Proteins in microvesicles released by uninfected mouse RAW 264.7 macrophages [1-465 of 930]

RAW 264.7 is a mouse macrophage-like cell line derived from an Abelson leukemia virus-induced tumour. Microvesicles, larger extracellular vesicles shed from the plasma membrane, were collected from the medium of uninfected cells kept in vesicle-depleted medium. They were isolated by differential centrifugation, with the vesicles pelleted at 10,000 g after debris and apoptotic bodies were removed, and their proteins were profiled by label-free mass spectrometry.

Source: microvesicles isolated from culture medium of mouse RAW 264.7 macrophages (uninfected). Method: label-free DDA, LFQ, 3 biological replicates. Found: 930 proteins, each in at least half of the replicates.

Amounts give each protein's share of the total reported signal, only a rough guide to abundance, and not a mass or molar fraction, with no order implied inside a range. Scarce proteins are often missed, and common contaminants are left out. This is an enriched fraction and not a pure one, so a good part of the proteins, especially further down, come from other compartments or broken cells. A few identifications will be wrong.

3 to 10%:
Gene	Annotated in
H4c1	nucleus and chromosome
Rps27a/Uba52/Ubb/…	cytoplasm and nucleus

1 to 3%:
Gene	Annotated in
Actb	cytoplasm and cytoskeleton
Calr	endoplasmic reticulum and cytoplasm
Cfl1	nucleus and cytoplasm
H1-2	nucleus and chromosome
H2az2/H2az1	nucleus and chromosome
H3-3a/H3c2/H3c1/…	nucleus and chromosome
Hist1h2bp/H2bc12/H2bc4/…	nucleus and chromosome
Hspa5	endoplasmic reticulum and melanosome
Hspd1	mitochondrion
Hspe1	mitochondrion
Pdia3	endoplasmic reticulum and melanosome
Ptma	nucleus

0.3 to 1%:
Gene	Annotated in
Ahnak	
Anxa5	
Atp5f1b	mitochondrion
Atp5if1	mitochondrion
Calm3/Calm2/Calm1/…	cytoplasm and cytoskeleton
Cdk1	nucleus and cytoplasm
Eef1a1	cytoplasm and nucleus
Eif5a	cytoplasm and nucleus
Eno1	cytoplasm and cell membrane
Ftl1	cytoplasm and cytoplasmic vesicle
Gapdh	cytoplasm and cytosol
H1-3	nucleus and chromosome
H1-4	nucleus and chromosome
H1-5	nucleus and chromosome
Hnrnpa2b1	nucleus and nucleoplasm
Hsp90b1	endoplasmic reticulum and sarcoplasmic reticulum lumen
Hspa8	cytoplasm and melanosome
Hspa9	mitochondrion and nucleus
Lyz2	secreted
Mdh2	mitochondrion
Ncl	nucleus and nucleolus
Npm1	nucleus and nucleolus
P10404	virion membrane and cell membrane
P4hb	endoplasmic reticulum and melanosome
Pdia4	endoplasmic reticulum and melanosome
Pkm	cytoplasm and nucleus
Ppia	cytoplasm and secreted
Psap	secreted and lysosome
Rplp2	
S100a4	secreted and nucleus
Sdcbp	cell junction and focal adhesion
Set	cytoplasm and cytosol
Srrm2	nucleus
Tmsb4x	cytoplasm and cytoskeleton
Tpm3	

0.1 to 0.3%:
Gene	Annotated in
Aco2	mitochondrion
Aldoa	cytoplasm and myofibril
Anxa2	secreted and extracellular space
Atp1a1	cell membrane and basolateral cell membrane
Atp5f1a	mitochondrion and cell membrane
Atp5f1d	mitochondrion
Atp5pd	mitochondrion
Atp6v1g1	apical cell membrane
B2m	secreted
Bsg	cell membrane and photoreceptor inner segment
C1qbp	mitochondrion and nucleus
Calu	endoplasmic reticulum and Golgi
Capg	nucleus and cytoplasm
Cd68	endosome membrane and lysosome
Chmp4b	cytoplasm and cytosol
Clta	cytoplasmic vesicle membrane and membrane
Cltc	cytoplasmic vesicle membrane and membrane
Cnbp	nucleus and cytoplasm
Coro1a	cytoplasm and cytoskeleton
Cox5a	mitochondrion
Creld2	endoplasmic reticulum
Cs	mitochondrion
Cst3	secreted
Ctss	lysosome and secreted
Ctsz	lysosome
Cyb5a	endoplasmic reticulum and microsome membrane
Cycs	mitochondrion
Dbi	endoplasmic reticulum and Golgi
Eef1b	
Eef1d	nucleus
Erh	nucleus
Erp29	endoplasmic reticulum and melanosome
Erp44	endoplasmic reticulum
Fcer1g	cell membrane
Fus	nucleus
Fv4	
Glrx5	mitochondrion
Gnai2	cytoplasm and cytoskeleton
Grn	secreted and lysosome
H1-1	nucleus and chromosome
Hmgb1	nucleus and cytoplasm
Hmgb2	nucleus and chromosome
Hnrnpa3	nucleus
Hnrnpab	nucleus and cytoplasm
Hsp90ab1	cytoplasm and melanosome
Hyou1	endoplasmic reticulum
Idh3a	mitochondrion
Lamp1	lysosome and endosome membrane
Ldha	cytoplasm
Lgals1	secreted and extracellular space
Lmna	nucleus and nucleoplasm
Manf	secreted and endoplasmic reticulum
Mfge8	membrane and secreted
Mif	secreted and cytoplasm
Mydgf	secreted and endoplasmic reticulum
Myl6	
Naca	cytoplasm and nucleus
Npc2	secreted and endoplasmic reticulum
Nucks1	nucleus and chromosome
Pabpc1	cytoplasm and stress granule
Pdcd6ip	cytoplasm and cytosol
Pdia6	endoplasmic reticulum and cell membrane
Pfn1	cytoplasm and cytoskeleton
Pgk1	cytoplasm and cytosol
Pol	
Ppib	endoplasmic reticulum and melanosome
Prdx1	cytoplasm
Prdx4	cytoplasm and endoplasmic reticulum
Prkcsh	endoplasmic reticulum
Ptges3	cytoplasm
Ptms	
Rack1	cell membrane and cytoplasm
Rad23b	nucleus and cytoplasm
Raet1b	cell membrane
Ran/Rasl2-9	nucleus and cytoplasm
Ranbp1	
Rbm3	nucleus and cytoplasm
Rpl13	cytoplasm
Rpl13a	cytoplasm
Rpl14	cytoplasm
Rpl15	cytoplasm
Rpl17	cytoplasm
Rpl18	cytoplasm and cytosol
Rpl18a	cytoplasm
Rpl19	cytoplasm
Rpl23a	cytoplasm and nucleus
Rpl24	cytoplasm
Rpl27	cytoplasm and cytosol
Rpl27a	cytoplasm
Rpl28	cytoplasm
Rpl3	nucleus and nucleolus
Rpl31	cytoplasm
Rpl36a	cytoplasm
Rpl4	cytoplasm
Rpl6	cytoplasm and cytosol
Rpl7	cytoplasm
Rpl7a	cytoplasm
Rpl8	cytoplasm
Rps12	nucleus and nucleolus
Rps14	cytoplasm and nucleus
Rps19	cytoplasm and nucleus
Rps21	cytoplasm and cytosol
Rps28	cytoplasm and cytosol
Rps3a	cytoplasm and nucleus
Rps4x	cytoplasm and nucleus
Rps6	cytoplasm and nucleus
Rps8	cytoplasm and membrane
Rpsa	cell membrane and cytoplasm
Sdf2l1	endoplasmic reticulum
Sdha	mitochondrion
Serbp1	cytoplasm and nucleus
Shmt2	mitochondrion and cytoplasm
Sod1	cytoplasm and nucleus
Srsf1	cytoplasm and nucleus
Srsf2	nucleus and nucleoplasm
Srsf5	nucleus
Srsf6	nucleus
Stmn1	cytoplasm and cytoskeleton
Sub1	nucleus
Timm13	mitochondrion
Tpi1	cytoplasm
Tpm3-rs7	
Tuba1a/Tuba1c/Tuba1b/…	cytoplasm and cytoskeleton
Tubb4b/Tubb4a	cytoplasm and cytoskeleton
Txn	nucleus and cytoplasm
Txndc12	endoplasmic reticulum
Vim	cytoplasm and cytoskeleton
Ybx1	cytoplasm and nucleus
Ywhab	cytoplasm and melanosome
Ywhae	nucleus and cytoplasm
Ywhag	cytoplasm and cytosol
Ywhaz	cytoplasm and melanosome

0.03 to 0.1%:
Symbol	Annotated in
Acaa1a/Acaa1b	peroxisome
Acadl	mitochondrion
Acadm	mitochondrion
Acat1	mitochondrion
Actr3	cytoplasm and cytoskeleton
Aifm1	mitochondrion and cytoplasm
Ak2	mitochondrion
Akr1b1	cytoplasm
Aldh2	mitochondrion
Anp32a	nucleus and cytoplasm
Anp32e	cytoplasm and nucleus
Anxa1	nucleus and cytoplasm
Anxa3	
Anxa7	
Arhgdia	cytoplasm
Arhgdib	cytoplasm and cytosol
Arpc1b	cytoplasm and cytoskeleton
Arpc3	cytoplasm and cytoskeleton
Arpp19	cytoplasm
Arsb	lysosome and cell surface
Atox1	
Atp1b3	apical cell membrane and basolateral cell membrane
Atp5pf	mitochondrion
Atp6v0d1	membrane and lysosome
Atp6v1a	cytoplasm and cytosol
Atp6v1b2	apical cell membrane and melanosome
Atp6v1e1	apical cell membrane and cytoplasmic vesicle
Atp6v1f	cytoplasmic vesicle and secretory vesicle
Bclaf1	cytoplasm and nucleus
Bola1	mitochondrion
Ca2	cytoplasm and cell membrane
Canx	endoplasmic reticulum and mitochondrion
Cap1	cell membrane
Caprin1	cytoplasm and cytoplasmic ribonucleoprotein granule
Capza1	cytoplasm and cytoskeleton
Cat	peroxisome
Cbx3	nucleus
Ccdc50	cytoplasm
Cct4	cytoplasm and melanosome
Cct5	cytoplasm and cytoskeleton
Cct8	cytoplasm and cytoskeleton
Cd14	cell membrane and secreted
Cd2ap	cytoplasm and cytoskeleton
Cd36	cell membrane and apical cell membrane
Cd44	cell membrane and cell projection
Cdv3	cytoplasm
Cep55	cytoplasm and cytoskeleton
Chchd2	nucleus and mitochondrion
Chchd3	mitochondrion and cytoplasm
Chchd4	mitochondrion
Cltb	cytoplasmic vesicle membrane and membrane
Cmc1	mitochondrion
Cnpy2	endoplasmic reticulum
Cnpy3	endoplasmic reticulum
Cotl1	cytoplasm and cytoskeleton
Cox17	mitochondrion and cytoplasm
Cox6b1	mitochondrion
Csrp1	nucleus
Ctsa	lysosome
Ctsb	lysosome and melanosome
Ctsc	lysosome
Ctsd	lysosome and melanosome
Ctsl	lysosome and apical cell membrane
Cybb	cell membrane
Dhx15	nucleus and nucleolus
Dld	mitochondrion and nucleus
Dlst	mitochondrion and nucleus
Dnaja1	membrane and cytoplasm
Dnaja2	membrane
Dnajb11	endoplasmic reticulum
Dnajc3	endoplasmic reticulum
Dsp	cell junction and desmosome
Echs1	mitochondrion
Eef1g	
Eef2	cytoplasm and nucleus
Efhd2	membrane raft
Eif3a	cytoplasm and cytoskeleton
Eif3i	cytoplasm
Eif4a1/Eif4a2	cytoplasm and perinuclear region
Eif4b	
Eif4h	cytoplasm and perinuclear region
Etfa	mitochondrion
Etfb	mitochondrion
Fabp5	cytoplasm and nucleus
Fam136a	
Fh	mitochondrion and cytoplasm
Fkbp4	cytoplasm and cytosol
Flna	cytoplasm and cell cortex
Fth1	cytoplasm and cytoplasmic vesicle
Fxn	mitochondrion and cytoplasm
Ganab	endoplasmic reticulum and Golgi
Glud1	mitochondrion and endoplasmic reticulum
Gnb1	
Gnb2/Gnb4	cytoplasm and perinuclear region
Gns	lysosome
Got2	mitochondrion and cell membrane
Grb2	nucleus and cytoplasm
Grpel1	mitochondrion
Gsn	cytoplasm and cytoskeleton
Gusb	lysosome and endoplasmic reticulum
H1-0	nucleus and chromosome
H2-D1	membrane
H2-K1	membrane
Hcls1	mitochondrion
Hdgf	nucleus and cytoplasm
Hdlbp	cytoplasm and nucleus
Hexa	lysosome
Hexb	lysosome and cytoplasmic vesicle
Hint1	cytoplasm and nucleus
Hnrnpa1	nucleus and cytoplasm
Hnrnpc	nucleus
Hnrnpd	nucleus and cytoplasm
Hnrnpf	nucleus and nucleoplasm
Hnrnph1/Hnrnph2	nucleus and nucleoplasm
Hnrnpk	cytoplasm and nucleus
Hnrnpl	nucleus and nucleoplasm
Hnrnpm	nucleus
Hnrnpu	nucleus and chromosome
Hsp90aa1	nucleus and cytoplasm
Hspa4	cytoplasm
Idh2	mitochondrion
Ifi30	secreted and lysosome
Igsf8	cell membrane
Impdh2	cytoplasm and nucleus
Iqgap1	cell membrane and nucleus
Iscu	mitochondrion
Itga4	membrane
Itgb1	cell membrane and cell projection
Itgb2	cell membrane and membrane raft
Jup	cell junction and adherens junction
Kgd4	mitochondrion
Khsrp	nucleus and cytoplasm
Kpnb1	cytoplasm and nucleus
Lamp2	lysosome and endosome membrane
Lasp1	cytoplasm and cell cortex
Lcp1	cytoplasm and cytoskeleton
Lgals3bp	secreted and extracellular space
Lmnb1	nucleus
Lrp1	cell membrane and membrane
Lrpap1	rough endoplasmic reticulum lumen and endoplasmic reticulum
Lsp1	cell membrane
Lyn	cell membrane and nucleus
Lyrm4	mitochondrion and nucleus
Lyz1	secreted
M6pr	lysosome
Marcksl1	cytoplasm and cytoskeleton
Mdh1	cytoplasm and cytosol
Mesd	endoplasmic reticulum
Mix23	
Mkrn1	
Mrpl12	mitochondrion
Mrps26	mitochondrion
Msn	cell membrane and cytoplasm
Msr1	membrane
Mthfd2	mitochondrion
Mtpn	cytoplasm and nucleus
Myh9	cytoplasm and cytoskeleton
Myl12b/Myl9	
Nap1l1	nucleus and cytoplasm
Nap1l4	nucleus and cytoplasm
Nasp	cytoplasm and nucleus
Ndufs4	mitochondrion
Ndufs6	mitochondrion
Ndufv3	mitochondrion
Nfu1	mitochondrion and cytoplasm
Nme1	cytoplasm and nucleus
Nolc1	nucleus and nucleolus
Nop58	nucleus and nucleolus
Nsfl1c	nucleus and Golgi
Nucb1	Golgi and cytoplasm
Nucb2	cytoplasm and perikaryon
Nudc	cytoplasm and cytoskeleton
Oat	mitochondrion
Oxct1	mitochondrion
Pa2g4	cytoplasm and nucleus
Park7	cell membrane and cytoplasm
Pcbp1	nucleus and cytoplasm
Pcbp2	nucleus and cytoplasm
Pcna	nucleus
Pdhb	mitochondrion
Pebp1	cytoplasm
Pgam1	
Pgd	cytoplasm
Phb1	mitochondrion and nucleus
Phgdh	
Pld4	endoplasmic reticulum and Golgi
Prdx2	cytoplasm
Prdx3	mitochondrion and cytoplasm
Psma5	cytoplasm and nucleus
Psma7	cytoplasm and nucleus
Psmb6	cytoplasm and nucleus
Ptprc	cell membrane and membrane raft
Rab1a	Golgi and endoplasmic reticulum
Rab7a	cytoplasmic vesicle and phagosome membrane
Rac1/Rac3	cell membrane and melanosome
Raet1a/Raet1d	cell membrane
Rap1a	cell membrane and cell junction
Rbbp7	nucleus
Rbmxl1/Rbmx	nucleus
Rhoa/Rhoc	cell membrane and cytoplasm
Rpl10/Rpl10l	cytoplasm
Rpl10a	cytoplasm
Rpl11	nucleus and nucleolus
Rpl12	cytoplasm
Rpl21	cytoplasm and cytosol
Rpl22	cytoplasm
Rpl23	cytoplasm
Rpl30	cytoplasm
Rpl32	cytoplasm
Rpl34	cytoplasm and cytosol
Rpl36	cytoplasm and cytosol
Rpl38	cytoplasm
Rpl5	cytoplasm and nucleus
Rplp0	nucleus and cytoplasm
Rps11	cytoplasm and nucleus
Rps13	cytoplasm and nucleus
Rps15a	cytoplasm and nucleus
Rps16	cytoplasm and nucleus
Rps18	cytoplasm
Rps2	cytoplasm and nucleus
Rps20	cytoplasm
Rps25	cytoplasm
Rps26	cytoplasm and cytosol
Rps27l	
Rps3	cytoplasm and nucleus
Rps5	cytoplasm and nucleus
Rps7	cytoplasm and cytoskeleton
Rps9	cytoplasm and nucleus
Rsl1d1	nucleus and nucleolus
Rtn3	endoplasmic reticulum and Golgi
Ruvbl2	nucleus and nucleoplasm
S100a10	
S100a11	cytoplasm and nucleus
Sarnp	nucleus
Sdhb	mitochondrion
Sf3b1	nucleus
Sfpq	nucleus and cytoplasm
Slc16a1	cell membrane and basolateral cell membrane
Slc1a5	cell membrane and melanosome
Slc25a5	mitochondrion and membrane
Slc38a2	cell membrane
Slc3a2	apical cell membrane and cell membrane
Slc7a5	apical cell membrane and cell membrane
Smpdl3b	secreted and cell membrane
Snx3	early endosome and cytoplasmic vesicle
Sod2	mitochondrion
Srm	
Srsf3	nucleus and cytoplasm
Srsf7	nucleus and cytoplasm
Ssbp1	mitochondrion
St13	cytoplasm
Stip1	cytoplasm and nucleus
Stom	cell membrane and cytoplasm
Strap	cytoplasm and nucleus
Suclg1	mitochondrion
Suclg2	mitochondrion
Sumo2/Sumo3	nucleus and pml body
Tagln2	
Tbca	cytoplasm and cytoskeleton
Tcof1	nucleus and nucleolus
Tcp1	cytoplasm and cytosol
Thrap3	nucleus and nucleoplasm
Timm8a1	mitochondrion
Timm8b	mitochondrion
Timm9	mitochondrion
Tkt	
Tmod3	cytoplasm and cytoskeleton
Tmpo	nucleus and chromosome
Tpm1	cytoplasm and cytoskeleton
Tpm4	cytoplasm and cytoskeleton
Tpt1	cytoplasm
Trap1	mitochondrion
Tubb5/Tubb2b/Tubb2a	cytoplasm and cytoskeleton
Tufm	mitochondrion
Txndc5	endoplasmic reticulum
Ubap2l	nucleus and chromosome
Ubfd1	
Uqcrb	mitochondrion
Uqcrc1	mitochondrion
Uqcrh	mitochondrion
Vasp	cytoplasm and cytoskeleton
Vcp	cytoplasm and cytosol
Ybx3	cytoplasm and nucleus
Ywhah	cytoplasm

Histones, ER chaperones such as BiP, calreticulin and protein disulfide-isomerases, and mitochondrial chaperonins rank high alongside actin, cofilin and the vesicle marker syntenin-1, so this medium-speed pellet likely also carries intracellular material from dying cells. The MLV-related Env polyprotein fits RAW 264.7 cells, which carry and shed murine leukemia viruses. Lysozyme C-2 reflects the macrophage origin.